Homo sapiens TPI1 (Triosephosphate isomerase) (entries 1 to 266 of 1601)

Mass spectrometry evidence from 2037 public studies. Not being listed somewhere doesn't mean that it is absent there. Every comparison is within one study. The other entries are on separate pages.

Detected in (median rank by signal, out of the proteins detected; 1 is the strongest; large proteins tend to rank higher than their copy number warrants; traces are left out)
• 2102Ep cells — rank 4 of 3200 (1 study)
• cultured breast cell line — rank 6 of 6900 (1 study)
• motor cortex — rank 4 of 3000 (1 study)
• VL-17A cells — rank 10 of 6100 (1 study)
• NT2-D1 cells — rank 9 of 4800 (1 study)
• PeTa cells — rank 8 of 3700 (1 study)
• BeWo b30 cells — rank 9 of 4000 (1 study)
• prostate cancer organoids — rank 12 of 7100 (1 study)
• stem cell-derived cardiomyocyte aggregates — rank 9 of 4000 (1 study)
• Huh7 xenograft tumor (Homo sapiens with Mus musculus) — rank 10 of 4400 (1 study)
• MKL-1 cells (Homo sapiens with Merkel cell polyomavirus) — rank 10 of 3900 (1 study)
• chronic lymphocytic leukemia cells — rank 10 of 3800 (3 studies, 3 to 14)
• HCC827 cells — rank 11 of 4500 (2 studies, 9 to 13)
• TT cells — rank 15 of 8100 (1 study)
• CD8+ T cell clones — rank 9 of 2800 (1 study)
• leukemic stem/progenitor cells — rank 15 of 7800 (1 study)
• Huh-7 Lunet cells — rank 9 of 2700 (1 study)
• COR-L24 cells — rank 16 of 8500 (1 study)
• 451Lu cells — rank 11 of 4000 (1 study)
• Ewing sarcoma cells — rank 15 of 7300 (1 study)
• medulloblastoma — rank 16 of 7700 (2 studies)
• Merkel cell carcinoma xenograft tumor (Homo sapiens with Mus musculus) — rank 19 of 11000 (1 study)
• mobilized peripheral blood CD34+ cells — rank 17 of 8300 (1 study)
• epithelial cells — rank 10 of 2900 (1 study)
• articular chondrocytes — rank 12 of 4000 (2 studies, 6 to 18)
• LX-2 cells — rank 16 of 7300 (2 studies, 13 to 20)
• OVCAR-8 cells — rank 15 of 6000 (3 studies, 11 to 26)
• neuroepithelial stem cells — rank 11 of 3200 (1 study)
• BLM cells — rank 17 of 7700 (1 study)
• iPSC-derived midbrain progenitor cells — rank 16 of 6700 (1 study)
• HEK293A cells — rank 13 of 4400 (1 study)
• medulloblastoma tumor — rank 18 of 8300 (1 study)
• patient-derived glioblastoma cells — rank 13 of 4100 (1 study)
• SW1463 cells — rank 19 of 8600 (1 study)
• EBC-1 cells — rank 14 of 5000 (2 studies, 11 to 18)
• KM12C cells — rank 17 of 6800 (1 study)
• SQ20B cells — rank 12 of 3200 (1 study)
• intestinal epithelial cell monolayers — rank 16 of 5500 (1 study)
• OPM-2 cells — rank 20 of 8100 (1 study)
• MDA-MB-436 cells — rank 9 of 1600 (1 study)
• Caco-2 cells — rank 15 of 4500 (7 studies, 7 to 580)
• UMRC-2 cells — rank 11 of 2400 (1 study)
• H1944 cells — rank 12 of 2700 (1 study)
• PSN1 cells — rank 22 of 8900 (1 study)
• OV81.2 cells — rank 20 of 7200 (1 study)
• bone marrow leukemic blasts — rank 11 of 2200 (1 study)
• 293T cells (Homo sapiens with Severe acute respiratory syndrome coronavirus 2) — rank 21 of 7600 (1 study)
• LS1034 cells — rank 22 of 7900 (1 study)
• 3D intestinal model (Homo sapiens with Entamoeba histolytica) — rank 9 of 1200 (1 study)
• prostate tumor orthograft (Homo sapiens with Mus musculus) — rank 14 of 3000 (1 study)
• LPS141 cells — rank 21 of 6600 (1 study)
• HK-2 cells (Homo sapiens with Severe acute respiratory syndrome coronavirus 2) — rank 17 of 4300 (1 study)
• olfactory neuroepithelial cells — rank 14 of 2900 (1 study)
• hTERT RPE-1 cells — rank 22 of 7100 (3 studies, 7 to 45)
• iPSC-derived midbrain dopaminergic neurons — rank 22 of 6800 (2 studies, 18 to 25)
• HEL92.1.7 cells — rank 20 of 5800 (1 study)
• peripheral blood leukocytes — rank 17 of 4100 (1 study)
• KM12SM cells — rank 22 of 6700 (1 study)
• imBMEP-A cells — rank 16 of 3500 (1 study)
• 3D intestinal model — rank 9 of 1100 (1 study)
• MFM223 and MDA-MB-231 cells — rank 23 of 6900 (1 study)
• PL-21 cells — rank 21 of 5700 (1 study)
• VCaP cells — rank 22 of 6300 (2 studies, 14 to 30)
• soleus muscle — rank 19 of 4700 (2 studies, 12 to 26)
• JSQ-3 cells — rank 16 of 3300 (1 study)
• 22Rv1 cells — rank 20 of 5100 (9 studies, middle half 15 to 41)
• CaOV3 cells — rank 20 of 5000 (1 study)
• pancreatic ductal adenocarcinoma xenograft (Homo sapiens with Mus musculus) — rank 15 of 2800 (1 study)
• HMy2.C1R cells — rank 25 of 7700 (1 study)
• SeAx cells — rank 17 of 3500 (1 study)
• adipose tissue mast cells — rank 16 of 3000 (1 study)
• MKN cells — rank 14 of 2200 (1 study)
• umbilical cord blood — rank 14 of 2200 (1 study)
• differentiated neurons — rank 17 of 3200 (1 study)
• SK-MEL-147 cells — rank 27 of 8000 (1 study)
• pancreatic cancer cells — rank 24 of 6300 (3 studies, 19 to 86)
• induced regulatory T cells — rank 18 of 3500 (1 study)
• pluripotent stem cells — rank 23 of 5600 (1 study)
• ChiPS4 cells — rank 19 of 3900 (1 study)
• activated CD4+ T cells — rank 18 of 3400 (1 study)
• dermal interstitial fluid — rank 11 of 1300 (1 study)
• WaGa cells (Homo sapiens with Merkel cell polyomavirus) — rank 20 of 4200 (1 study)
• SW1990 cells — rank 26 of 7000 (1 study)
• ovarian tumor — rank 27 of 7300 (3 studies, 18 to 27)
• AC16 cells (Homo sapiens with Severe acute respiratory syndrome coronavirus 2) — rank 21 of 4400 (1 study)
• endometrium — rank 20 of 4000 (1 study)
• RD cells — rank 28 of 7700 (2 studies, 19 to 37)
• BEAS-2B cells — rank 16 of 2500 (3 studies, 16 to 34)
• granulosa cells — rank 20 of 4000 (4 studies, 14 to 28)
• NCI-H2030 cells — rank 24 of 5600 (2 studies, 22 to 27)
• ME-1 cells — rank 25 of 5800 (1 study)
• hESC-derived organoids — rank 28 of 7200 (1 study)
• NB4 cells — rank 24 of 4900 (2 studies, 17 to 30)
• lung microvascular endothelial cells — rank 23 of 4600 (1 study)
• OECM-1 cells — rank 28 of 6700 (1 study)
• testicular peritubular cells — rank 18 of 2600 (2 studies, 12 to 23)
• MM.1S cells — rank 26 of 5600 (8 studies, middle half 22 to 50)
• BJ-5ta cells — rank 28 of 6400 (1 study)
• MIA PaCa-2 cells — rank 25 of 5100 (13 studies, middle half 17 to 38)
• H1299 cells — rank 30 of 7300 (3 studies, 26 to 56)
• skin mast cells — rank 19 of 2900 (1 study)
• RCC4 cells — rank 28 of 6300 (1 study)
• SW620 cells — rank 25 of 5000 (6 studies, 20 to 53)
• BT40 cells — rank 24 of 4600 (1 study)
• alveolar type 2 epithelial cells — rank 18 of 2600 (1 study)
• ML-2 cells — rank 27 of 5800 (1 study)
• 293T cells — rank 26 of 5400 (2 studies, 21 to 31)
• IMR-32 cells — rank 20 of 3200 (1 study)
• H4 neuroglioma cells — rank 21 of 3500 (1 study)
• paraganglioma — rank 21 of 3500 (1 study)
• C3A cells — rank 21 of 3400 (1 study)
• placenta barrier model — rank 30 of 7000 (1 study)
• ACHN cells — rank 21 of 3400 (1 study)
• SW48 cells — rank 21 of 3400 (1 study)
• A1847 cells — rank 24 of 4400 (1 study)
• PANC-1 and stellate cell co-culture — rank 17 of 2200 (1 study)
• dental pulp stem cells — rank 24 of 4400 (1 study)
• intestinal organoid monolayers (Homo sapiens with microbial community) — rank 29 of 6300 (1 study)
• SNU-387 cells — rank 29 of 6300 (2 studies, 18 to 40)
• UT-7 cells — rank 28 of 5900 (1 study)
• HFE cells — rank 15 of 1700 (1 study)
• HBEC3-KT cells — rank 25 of 4600 (1 study)
• cytotrophoblast progenitor cells — rank 20 of 2900 (1 study)
• lentoid bodies — rank 35 of 8700 (1 study)
• JeKo-1 cells — rank 28 of 5500 (1 study)
• memory T cells — rank 28 of 5500 (1 study)
• LP-1 cells — rank 34 of 8100 (1 study)
• regulatory T cells — rank 21 of 3100 (1 study)
• LS174T cells — rank 26 of 4700 (2 studies, 25 to 27)
• AC16 cells — rank 30 of 6500 (2 studies, 26 to 35)
• SCC61 cells — rank 22 of 3300 (1 study)
• MV4-11 cells — rank 30 of 6300 (6 studies, 21 to 81)
• NCI-H23 cells — rank 28 of 5400 (2 studies, 18 to 39)
• microglia — rank 33 of 7200 (1 study)
• SK-BR-3 cells — rank 29 of 5600 (3 studies, 27 to 42)
• AMO-1 cells — rank 24 of 3900 (2 studies, 11 to 38)
• type 1 skeletal muscle fibers — rank 17 of 1900 (1 study)
• T-REx-293 cells — rank 33 of 7100 (2 studies, 26 to 40)
• SIG-M5 cells — rank 30 of 5800 (1 study)
• hTERT-BJ-5ta fibroblasts — rank 19 of 2300 (1 study)
• hepatic progenitor cells — rank 23 of 3400 (1 study)
• cartilage chondrocytes — rank 22 of 3100 (1 study)
• WPMY-1 cells — rank 22 of 3100 (1 study)
• LOUCY cells — rank 24 of 3600 (1 study)
• NUGC cells — rank 19 of 2200 (1 study)
• HUVEC-CS cells — rank 31 of 5900 (1 study)
• enteroids — rank 32 of 6300 (1 study)
• LS180 cells — rank 42 of 11000 (1 study)
• OCI-AML5 cells — rank 31 of 5900 (1 study)
• anterior lens capsule — rank 30 of 5500 (1 study)
• pericytes (Homo sapiens with Severe acute respiratory syndrome coronavirus 2) — rank 33 of 6500 (1 study)
• A549 cells (Homo sapiens with Influenza B virus) — rank 30 of 5300 (1 study)
• type 2 skeletal muscle fibers — rank 18 of 1900 (1 study)
• CD3+ T cells — rank 23 of 3100 (1 study)
• RKO cells — rank 30 of 5200 (9 studies, middle half 29 to 91)
• 143B cells — rank 28 of 4500 (1 study)
• GAMG cells — rank 35 of 7000 (2 studies, 31 to 39)
• U251 cells — rank 31 of 5400 (3 studies, 27 to 40)
• neural retina — rank 12 of 810 (1 study)
• conventional CD4+ T cells — rank 23 of 3000 (1 study)
• SK-MEL-239 cells — rank 29 of 4700 (1 study)
• intrahepatic cholangiocarcinoma cell lines — rank 22 of 2700 (1 study)
• pancreatic tumor — rank 30 of 5100 (4 studies, 23 to 140)
• tumor pericytes — rank 32 of 5600 (1 study)
• bone marrow stromal stem cells — rank 26 of 3700 (1 study)
• Caco-2 cells (Homo sapiens with Severe acute respiratory syndrome coronavirus 2) — rank 30 of 5100 (4 studies, 16 to 100)
• A2780 cells — rank 34 of 6100 (4 studies, 19 to 54)
• neural progenitor cells — rank 27 of 4000 (6 studies, 11 to 180)
• Ishikawa cells — rank 32 of 5400 (2 studies, 10 to 53)
• NCH82 cells — rank 22 of 2600 (1 study)
• SEM cells — rank 39 of 8100 (1 study)
• RS4;11 cells — rank 33 of 5800 (1 study)
• DKFZ-BT66 cells — rank 33 of 5700 (1 study)
• SD-1 cells — rank 33 of 5700 (1 study)
• H441 cells — rank 38 of 7600 (3 studies, 33 to 100)
• DLD-1 cells — rank 27 of 3800 (9 studies, middle half 23 to 41)
• SK-N-BE(2) cells — rank 36 of 6600 (2 studies, 17 to 54)
• CD4+CCR6+ T cells — rank 31 of 5000 (1 study)
• OCI-AML3 cells — rank 29 of 4300 (3 studies, 29 to 56)
• MDA-MB-231-LM2 cells — rank 33 of 5600 (1 study)
• T cells — rank 27 of 3700 (7 studies, 14 to 75)
• RPTEC/TERT1 cells — rank 26 of 3300 (2 studies, 22 to 29)
• PLB-985 cells — rank 34 of 5900 (1 study)
• pericytes (Homo sapiens with Human immunodeficiency virus 1 with Severe acute respiratory syndrome coronavirus 2) — rank 36 of 6500 (1 study)
• AML blasts — rank 34 of 5800 (2 studies, 19 to 49)
• Caki-2 cells — rank 20 of 2100 (2 studies, 17 to 24)
• ECRF24 cells — rank 26 of 3300 (1 study)
• HepAD38 cells — rank 30 of 4400 (1 study)
• HPB-ALL cells — rank 26 of 3200 (1 study)
• hematopoietic stem cells — rank 27 of 3500 (1 study)
• A375 cells — rank 34 of 5500 (15 studies, middle half 23 to 46)
• H4 cells — rank 33 of 5100 (1 study)
• naive T cells — rank 34 of 5400 (1 study)
• right ventricle myocardium — rank 24 of 2600 (1 study)
• U2OS cells — rank 32 of 4800 (20 studies, middle half 20 to 62)
• retina — rank 30 of 4100 (2 studies, 14 to 46)
• dermal microvascular endothelial cells — rank 38 of 6700 (2 studies, 21 to 56)
• SW480 cells — rank 38 of 6500 (9 studies, middle half 24 to 39)
• HEL cells — rank 35 of 5500 (1 study)
• cholangiocytes — rank 41 of 7500 (1 study)
• HEK293 cells — rank 34 of 5300 (54 studies, middle half 23 to 57)
• cortical organoids — rank 33 of 4800 (5 studies, 18 to 240)
• SCaBER cells — rank 35 of 5400 (1 study)
• brain endothelial cells — rank 44 of 8500 (1 study)
• CD34+ hematopoietic stem/progenitor cells — rank 40 of 7000 (1 study)
• PNT1A cells — rank 35 of 5300 (1 study)
• monocyte-derived mature dendritic cells — rank 30 of 3900 (1 study)
• HCT116 cells — rank 34 of 5100 (34 studies, middle half 28 to 59)
• myoblasts — rank 25 of 2700 (2 studies, 15 to 35)
• EOL-1 cells — rank 37 of 5900 (1 study)
• ascending colon — rank 23 of 2300 (1 study)
• tumor interstitial fluid — rank 18 of 1400 (2 studies, 7 to 29)
• HSB-2 cells — rank 28 of 3300 (1 study)
• naive B cells — rank 28 of 3300 (2 studies)
• lymph node — rank 22 of 2000 (1 study)
• 1321N1 cells — rank 51 of 11000 (1 study)
• sperm — rank 25 of 2600 (9 studies, middle half 23 to 35)
• iPSC-derived dopaminergic neurons — rank 46 of 8800 (1 study)
• trophectoderm-like cells — rank 46 of 8600 (1 study)
• HL-60 cells — rank 34 of 4600 (6 studies, 16 to 57)
• HEK293T cells — rank 34 of 4700 (50 studies, middle half 26 to 57)
• HMC3 cells — rank 44 of 8100 (2 studies, 10 to 79)
• HT-29 cells — rank 42 of 7100 (6 studies, 30 to 700)
• cardiac organoids — rank 36 of 5200 (2 studies)
• NT2 cells — rank 39 of 6100 (2 studies, 25 to 53)
• Panc 10.05 cells — rank 37 of 5500 (1 study)
• liver endothelial cells — rank 46 of 8400 (1 study)
• pancreatic ductal adenocarcinoma cells — rank 19 of 1400 (1 study)
• HD-MB03 cells — rank 33 of 4300 (2 studies, 31 to 35)
• neural stem cell spheroids — rank 26 of 2600 (1 study)
• A431/CCKBR cells — rank 30 of 3500 (1 study)
• C1R cells — rank 24 of 2200 (1 study)
• lung endothelial cells — rank 47 of 8500 (1 study)
• HEK293T cells (Homo sapiens with Severe acute respiratory syndrome coronavirus 2) — rank 37 of 5200 (1 study)
• LNCaP AI cells — rank 42 of 6700 (1 study)
• QBI-293 cells — rank 43 of 7000 (1 study)
• iPSC-derived myoblasts — rank 39 of 5700 (1 study)
• brain microvascular endothelial cells — rank 36 of 4900 (5 studies, 31 to 96)
• KGN cells — rank 33 of 4100 (3 studies, 28 to 45)
• iPSC-derived neural stem cells — rank 20 of 1500 (1 study)
• iPSC-derived neural stem cells (Homo sapiens with Dengue virus) — rank 20 of 1500 (1 study)
• colorectal tumor — rank 33 of 4000 (5 studies, 23 to 85)
• mammary xenograft tumor (Homo sapiens with Mus musculus) — rank 47 of 8100 (1 study)
• Calu-3 cells (Homo sapiens with Severe acute respiratory syndrome coronavirus 2) — rank 45 of 7400 (4 studies, 22 to 200)
• blood outgrowth endothelial cells — rank 48 of 8300 (1 study)
• pancreatic stellate cells — rank 27 of 2600 (2 studies, 18 to 36)
• KG-1 cells — rank 41 of 6000 (1 study)
• dentate gyrus — rank 37 of 4900 (1 study)
• monocyte-derived mature dendritic cells (Homo sapiens with Human alphaherpesvirus 2) — rank 33 of 3900 (1 study)
• CCRF-CEM cells — rank 32 of 3600 (1 study)
• KG-1a cells — rank 41 of 6000 (1 study)
• Hs68 cells — rank 18 of 1200 (1 study)
• gastric cancer cell lines — rank 46 of 7500 (1 study)
• MNT-1 cells — rank 40 of 5800 (2 studies, 27 to 54)
• SNU-C5 cells (Homo sapiens with Escherichia coli) — rank 51 of 9100 (1 study)
• MOLT-16 cells — rank 31 of 3400 (1 study)
• A549 cells — rank 42 of 6200 (33 studies, middle half 35 to 81)
• induced neurons — rank 41 of 5900 (5 studies, 15 to 46)
• hippocampal graft (Homo sapiens with Mus musculus) — rank 47 of 7600 (1 study)
• neurons — rank 41 of 5800 (1 study)
• urinary bladder — rank 30 of 3100 (2 studies, 20 to 40)
• monocytes (Homo sapiens with Zika virus) — rank 29 of 2800 (1 study)
• iPSC-derived neural stem cells (Homo sapiens with Zika virus) — rank 21 of 1500 (1 study)
• monocyte-derived mature dendritic cells (Homo sapiens with Human alphaherpesvirus 1) — rank 34 of 3900 (1 study)
• HFF-1 cells (Homo sapiens with Monkeypox virus) — rank 30 of 3000 (1 study)
• jejunal enterocytes — rank 43 of 6200 (1 study)